Title: FIP1L1 Pre-mRNA 3'-end-processing factor FIP1, Homo sapiens (entries 1 to 257 of 773)

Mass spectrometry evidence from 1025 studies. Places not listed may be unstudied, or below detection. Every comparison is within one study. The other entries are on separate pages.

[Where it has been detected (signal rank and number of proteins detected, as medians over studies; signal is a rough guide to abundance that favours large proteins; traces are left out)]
chorionic villus; #200 of 680 (1 study)
HEK293T cells (Homo sapiens with Severe acute respiratory syndrome coronavirus 2); #630 of 5200 (1 study)
BeWo b30 cells; #570 of 4000 (1 study)
HMC3 cells; #840 of 8100 (2 studies, 640 to 1000)
Flp-In T-REx 293 cells; #860 of 8300 (1 study)
mammary xenograft tumor (Homo sapiens with Mus musculus); #930 of 8100 (1 study)
LP-1 cells; #970 of 8100 (1 study)
VL-17A cells; #880 of 6100 (1 study)
testis; #850 of 5700 (1 study)
CD4+ T cells; #980 of 7700 (3 studies, 710 to 1200)
OPM-2 cells; #1100 of 8100 (1 study)
spleen; #710 of 3200 (1 study)
KBM-7 cells; #1100 of 7500 (1 study)
diffuse intrinsic pontine glioma cells; #680 of 2600 (1 study)
EA.hy926 cells; #1200 of 7900 (2 studies, 1100 to 1300)
AMO-1 cells; #840 of 3900 (2 studies, 830 to 860)
1BR3-hTERT cells; #1200 of 7400 (1 study)
LGG275 astrocytoma cells; #1000 of 5300 (1 study)
1411H cells; #640 of 2100 (1 study)
Hep3B2.1-7 cells; #1100 of 6600 (1 study)
stem cell-derived cerebral organoids; #1100 of 5600 (1 study)
peripheral blood AML blasts; #1100 of 5500 (1 study)
HCT-15 cells; #1100 of 5900 (2 studies, 210 to 2000)
trophectoderm-like cells; #1300 of 8600 (1 study)
neural retina; #420 of 810 (1 study)
medulloblastoma tumor; #1400 of 8300 (1 study)
SU.86.86 cells; #1300 of 7900 (1 study)
PeTa cells; #910 of 3700 (1 study)
CD34+ hematopoietic stem/progenitor cells; #1300 of 7000 (1 study)
embryoid bodies; #1300 of 7200 (1 study)
OVCAR-8 cells; #1200 of 6000 (3 studies, 1100 to 1400)
PSN1 cells; #1400 of 8900 (1 study)
neural stem cells; #1400 of 8400 (2 studies, 1100 to 1700)
cultured breast cell line; #1300 of 6900 (1 study)
brain organoids (Homo sapiens with Oropouche virus); #1100 of 5200 (1 study)
D283 Med cells; #1500 of 9600 (1 study)
stem cell-derived islets; #1100 of 4700 (1 study)
QBI-293 cells; #1300 of 7000 (1 study)
acute myeloid leukemia cells; #1000 of 4300 (1 study)
dental pulp stem cells; #1000 of 4400 (1 study)
colon cancer cells; #1200 of 6100 (1 study)
EGI-1 cells; #1200 of 5800 (1 study)
OVCAR-3 cells; #1400 of 7300 (3 studies, 750 to 2600)
iPSC-derived macrophages; #1400 of 7200 (2 studies, 1300 to 1400)
TIG-3 cells; #1300 of 6700 (1 study)
foreskin fibroblasts; #1100 of 4900 (2 studies, 660 to 1600)
DKFZ-BT40 cells; #1200 of 5600 (1 study)
MD55A3 cells; #1400 of 7700 (1 study)
medulloblastoma; #1400 of 7700 (2 studies, 1300 to 1500)
1321N1 cells; #1700 of 11000 (1 study)
peripheral blood leukemia cells; #1200 of 5600 (3 studies, 1100 to 1400)
prostate cancer cells; #1400 of 7100 (3 studies, 570 to 1700)
KYSE-270 cells; #1500 of 8300 (1 study)
143B cells; #1100 of 4500 (1 study)
MO3.13 cells; #820 of 2400 (2 studies, 75 to 1600)
Flp-In 293 cells; #1500 of 7700 (1 study)
low-grade serous ovarian cancer cells; #970 of 3400 (1 study)
MV4-11 cells; #1400 of 6700 (5 studies, 1000 to 1800)
NALM-6 cells; #1500 of 8100 (1 study)
embryonic stem cells; #1400 of 7100 (6 studies, 890 to 3300)
induced pluripotent stem cells; #1400 of 7200 (19 studies, middle half 1200 to 2100)
iPSC-derived cardiomyocytes; #1300 of 6100 (6 studies, 1000 to 2100)
RD cells; #1500 of 7700 (2 studies, 1400 to 1700)
SW480 and SW620 cells; #1100 of 3700 (1 study)
SK-MEL-2 cells; #1400 of 6600 (1 study)
COR-L24 cells; #1600 of 8500 (1 study)
NCI-H660 cells; #1700 of 9500 (1 study)
HPB-ALL cells; #1000 of 3200 (1 study)
Merkel cell carcinoma xenograft tumor (Homo sapiens with Mus musculus); #1800 of 11000 (1 study)
pancreatic cancer cell lines; #1100 of 3500 (1 study)
CD8+ T cells; #940 of 2800 (2 studies, 780 to 1100)
BT-474 cells; #1400 of 5800 (4 studies, 780 to 2400)
KARPAS-45 cells; #1000 of 3400 (1 study)
cholangiocytes; #1600 of 7500 (1 study)
RPMI-8226 cells; #1400 of 6200 (2 studies, 1400 to 1500)
MOLT-4 cells; #1300 of 5600 (2 studies, 990 to 1700)
chronic lymphocytic leukemia cells; #1100 of 3800 (3 studies, 950 to 1300)
SCaBER cells; #1300 of 5400 (1 study)
WaGa cells (Homo sapiens with Merkel cell polyomavirus); #1200 of 4200 (1 study)
pericytes (Homo sapiens with Severe acute respiratory syndrome coronavirus 2); #1500 of 6500 (1 study)
NT2 cells; #1400 of 6100 (2 studies, 730 to 2100)
monocytes; #1200 of 3900 (1 study)
Huh7 cells (Homo sapiens with MERS coronavirus); #1500 of 6900 (1 study)
LM2 cells; #1600 of 7400 (1 study)
fibroblasts (Homo sapiens with human cytomegalovirus); #1500 of 6600 (1 study)
gastric cancer cell lines; #1600 of 7500 (1 study)
WM239A cells; #1600 of 7200 (1 study)
H1299 cells; #1600 of 7300 (3 studies, 1500 to 4200)
iPSC-derived neural cells; #1700 of 8300 (1 study)
RKO cells; #1400 of 5200 (9 studies, middle half 1300 to 1800)
Huh7 cells; #1600 of 7000 (12 studies, middle half 1400 to 1900)
T-REx-293 cells; #1600 of 7100 (2 studies)
SNU-C5 cells (Homo sapiens with Escherichia coli); #1800 of 9100 (1 study)
memory T cells; #1400 of 5500 (1 study)
intrahepatic cholangiocarcinoma cell lines; #980 of 2700 (1 study)
K562 cells; #1500 of 6100 (21 studies, middle half 1200 to 1800)
SH-SY5Y cells; #1600 of 7500 (13 studies, middle half 1400 to 1700)
GSC456 glioblastoma stem cells; #1600 of 7000 (1 study)
A375 cells; #1500 of 6000 (13 studies, middle half 1300 to 2000)
LNCaP AI cells; #1600 of 6700 (1 study)
SNU-C5 cells; #1700 of 8000 (1 study)
SUM159PT cells; #1400 of 5600 (6 studies, 850 to 2700)
HSC-6 cells; #1100 of 3200 (1 study)
LOUCY cells; #1200 of 3600 (1 study)
MOLM-13 cells; #1300 of 4800 (4 studies, 1200 to 1900)
U-87 MG cells; #1700 of 7400 (3 studies, 1200 to 2800)
RH36 cells; #1300 of 4300 (1 study)
H460 cells; #1300 of 4800 (2 studies, 1200 to 1500)
MDA-MB-231-LM2 cells; #1500 of 5600 (1 study)
neural progenitor cells; #1700 of 7300 (3 studies, 1100 to 1900)
A2780 cells; #1500 of 6100 (4 studies, 550 to 2000)
Huh7 cells (Homo sapiens with SARS coronavirus); #1600 of 6500 (1 study)
Burkitt lymphoma tumor; #1400 of 4900 (1 study)
Ewing sarcoma cells; #1700 of 7300 (1 study)
DKFZ-BT66 cells; #1500 of 5700 (1 study)
MKL-1 cells (Homo sapiens with Merkel cell polyomavirus); #1200 of 3900 (1 study)
pluripotent stem cells; #1500 of 5600 (1 study)
HEK293 Flp-In cells; #1800 of 8400 (1 study)
peripheral blood leukocytes; #1300 of 4100 (1 study)
telencephalic organoids; #1500 of 5900 (1 study)
thymus; #1100 of 3100 (1 study)
fibroblasts (Homo sapiens with Human betaherpesvirus 5); #1700 of 6900 (1 study)
MDA-MB-435 cells; #900 of 2000 (1 study)
Jurkat cells; #1400 of 5000 (18 studies, middle half 1200 to 1700)
HFFF-TERT fibroblasts (Homo sapiens with Vaccinia virus); #1700 of 6900 (2 studies, 1500 to 1800)
PEER cells; #1200 of 3400 (1 study)
cancer cell lines; #1700 of 6900 (2 studies, 1600 to 1800)
HFFF-TERT fibroblasts; #1700 of 6900 (2 studies, 1600 to 1800)
neurons; #1500 of 5800 (1 study)
urothelial tumor cells; #1200 of 3700 (1 study)
Calu-3 cells; #1800 of 7400 (2 studies, 1700 to 1800)
SK-N-SH cells (Homo sapiens with Severe acute respiratory syndrome coronavirus 2); #1400 of 4600 (1 study)
double-positive cells; #1600 of 5800 (1 study)
HSMM-C3 cells; #1300 of 4100 (1 study)
RC-K8 cells; #1800 of 7800 (1 study)
SK-BR-3 cells; #1500 of 5600 (3 studies, 840 to 1600)
HEK293 cells; #1600 of 6000 (44 studies, middle half 1500 to 2100)
naive T cells; #1500 of 5400 (1 study)
Mast97 cells; #1900 of 8700 (1 study)
MCF7 and T47D cells; #1800 of 7400 (1 study)
pericytes (Homo sapiens with Human immunodeficiency virus 1 with Severe acute respiratory syndrome coronavirus 2); #1700 of 6500 (1 study)
A375R cells; #1600 of 5600 (1 study)
glioma stem cells; #1700 of 7000 (3 studies, 980 to 2200)
SK-MEL-239 cells; #1400 of 4700 (1 study)
CCRF-CEM cells; #1300 of 3600 (1 study)
epithelial cells; #1100 of 2900 (1 study)
451Lu cells; #1300 of 4000 (1 study)
neural stem cell spheroids; #1100 of 2600 (1 study)
ALL-SIL cells; #1200 of 3300 (1 study)
P12-ICHIKAWA cells; #1200 of 3300 (1 study)
22Rv1 cells; #1500 of 5100 (7 studies, 830 to 2000)
SUIT-2.028 cells; #880 of 1700 (1 study)
cerebral organoids; #1600 of 5700 (8 studies, middle half 1300 to 1800)
hTERT RPE-1 cells; #1900 of 7800 (2 studies, 1600 to 2200)
MAST109 cells; #2000 of 8700 (1 study)
HepG2 cells; #1700 of 6400 (18 studies, middle half 1500 to 2100)
H441 cells; #1800 of 7600 (3 studies, 1500 to 1900)
CD34+ bone marrow cells; #1400 of 4100 (1 study)
aortic smooth muscle cells; #1500 of 5300 (1 study)
WM-266-4 cells; #1100 of 2500 (1 study)
HFF-1 cells; #1800 of 7200 (2 studies, 1600 to 2000)
regulatory T cells; #1200 of 3100 (1 study)
iPSC-derived podocytes; #1300 of 3400 (1 study)
SK-N-BE(2) cells; #1700 of 6600 (2 studies, 1700 to 1800)
TT cells; #1900 of 8100 (1 study)
SW1990 cells; #1800 of 7000 (1 study)
Huh7 cells (Homo sapiens with Dengue virus); #920 of 1800 (1 study)
Huh7 cells (Homo sapiens with Severe acute respiratory syndrome coronavirus 2); #1700 of 5900 (2 studies, 1400 to 1900)
lymphoma cell lines; #2100 of 9100 (1 study)
H9 embryonic stem cells; #1500 of 4600 (1 study)
T-ALL cells; #1500 of 4800 (2 studies, 1300 to 1700)
HAP1 cells; #1800 of 7000 (12 studies, middle half 1600 to 2000)
SUP-T1 cells; #1100 of 2700 (2 studies, 1100 to 1200)
kidney endothelial cells; #2000 of 8500 (1 study)
tumor; #1700 of 6200 (1 study)
THP-1 cells; #1500 of 4400 (19 studies, middle half 1100 to 1900)
HEK293T cells; #1600 of 5300 (45 studies, middle half 1200 to 2000)
T2 cells; #1500 of 4700 (1 study)
Calu-3 cells (Homo sapiens with Severe acute respiratory syndrome coronavirus 2); #1900 of 7400 (4 studies, 1800 to 2700)
HUVEC; #1900 of 7500 (4 studies, 1500 to 2200)
DU145 cells; #1700 of 6200 (2 studies, 1700 to 1800)
SF188 cells; #1200 of 2800 (1 study)
HCT116 cells; #1600 of 5100 (34 studies, middle half 1400 to 1900)
SeAx cells; #1300 of 3500 (1 study)
iPSC-derived midbrain progenitor cells; #1800 of 6700 (1 study)
skeletal muscle; #1600 of 5100 (1 study)
SNU-423 cells; #1800 of 6600 (1 study)
trophoblast stem cells; #1600 of 5200 (2 studies, 1600 to 1700)
low-grade serous ovarian carcinoma cell lines; #1700 of 5500 (1 study)
LPS141 cells; #1800 of 6600 (1 study)
SW620 cells; #1800 of 6500 (5 studies, 1700 to 2700)
NCI-H292 cells; #1700 of 6000 (1 study)
iPSC-derived cardiomyocyte differentiation culture; #1500 of 4400 (1 study)
MelJuSo cells; #1600 of 5000 (2 studies, 1500 to 1700)
iPSC-derived astrocytes; #1900 of 6800 (4 studies, 1700 to 2500)
HK-2 cells; #1500 of 4600 (2 studies, 1400 to 1600)
iPS cells; #1400 of 3800 (4 studies, 980 to 1900)
iPSC-derived neuronal cells; #2000 of 7600 (1 study)
brain endothelial cells; #2100 of 8500 (1 study)
LM3 cells; #1700 of 5300 (1 study)
T24 cells; #1700 of 5700 (3 studies, 1300 to 2800)
HMy2.C1R cells; #2000 of 7700 (1 study)
A431/CCKBR cells; #1400 of 3500 (1 study)
articular chondrocytes; #2000 of 7200 (1 study)
pancreatic cancer cells; #1800 of 6300 (3 studies, 1700 to 2500)
UT-7 cells; #1800 of 5900 (1 study)
SCC13 cells; #1500 of 4400 (1 study)
Ramos cells; #1700 of 5500 (4 studies, 960 to 3900)
EBC-1 cells; #1600 of 5000 (2 studies, 810 to 2500)
naive pluripotent stem cells; #1500 of 4300 (1 study)
HK-2 cells (Homo sapiens with Severe acute respiratory syndrome coronavirus 2); #1500 of 4300 (1 study)
KCNR cells; #2200 of 8700 (1 study)
CD4+CCR6+ T cells; #1600 of 5000 (1 study)
conventional CD4+ T cells; #1300 of 3000 (1 study)
glioblastoma stem cells; #1300 of 2900 (2 studies, 970 to 1600)
cardiac organoids; #1700 of 5200 (2 studies, 970 to 2400)
A1847 cells; #1600 of 4400 (1 study)
PC-3 cells; #1900 of 6400 (9 studies, middle half 1400 to 2300)
MCF10A cells; #1900 of 6800 (6 studies, 1400 to 2600)
intestine; #1100 of 2200 (1 study)
iPSC-derived endothelial cells; #1900 of 6700 (1 study)
MOLT-16 cells; #1400 of 3400 (1 study)
H1975 cells; #1300 of 3000 (1 study)
Patu-T cells; #1200 of 2800 (1 study)
skin tumor; #1900 of 6500 (1 study)
lung endothelial cells; #2200 of 8500 (1 study)
liver endothelial cells; #2200 of 8400 (1 study)
Huh7 xenograft tumor (Homo sapiens with Mus musculus); #1600 of 4400 (1 study)
CuFi-5 cells; #1400 of 3700 (1 study)
urothelial tumoroids; #1500 of 3800 (1 study)
kidney organoids; #1500 of 3800 (2 studies, 760 to 2200)
SCC-25 cells; #1400 of 3300 (1 study)
SW480 cells; #2000 of 6700 (8 studies, middle half 1800 to 2300)
U1 cells (Homo sapiens with Human immunodeficiency virus 1); #1900 of 6400 (1 study)
SK-N-SH cells; #1400 of 3300 (1 study)
OECM-1 cells; #2000 of 6700 (1 study)
A431 cells; #1900 of 6200 (4 studies, 1300 to 2900)
U937 cells; #1900 of 5800 (5 studies, 1200 to 2600)
Huh7 cells (Homo sapiens with Zika virus); #1000 of 1800 (1 study)
K029A cells; #2000 of 6600 (1 study)
CD3+ T cells; #1400 of 3100 (1 study)
HLE-B3 cells; #1700 of 4600 (1 study)
CHLA-266 cells; #1300 of 2700 (1 study)
THP-1 macrophages (Homo sapiens with Vaccinia virus); #2100 of 7200 (1 study)
ME-1 cells; #1900 of 5800 (1 study)
mobilized peripheral blood CD34+ cells; #2200 of 8300 (1 study)
HEL92.1.7 cells; #1900 of 5800 (1 study)
293T cells; #2200 of 7600 (1 study)
peripheral blood mononuclear cells; #1900 of 6100 (4 studies, 1200 to 2400)
VCaP cells; #2000 of 6300 (2 studies, 1800 to 2100)
breast cell lines; #1200 of 2300 (1 study)
SK-MEL-28 cells; #2100 of 7000 (2 studies, 1800 to 2400)
dentate gyrus; #1700 of 4900 (1 study)
293T cells (Homo sapiens with Severe acute respiratory syndrome coronavirus 2); #2200 of 7600 (1 study)
PL-21 cells; #1900 of 5700 (1 study)
KM12 cells; #1900 of 5500 (2 studies, 900 to 2800)
BE(2)-C cells; #1800 of 5400 (2 studies, 1600 to 2100)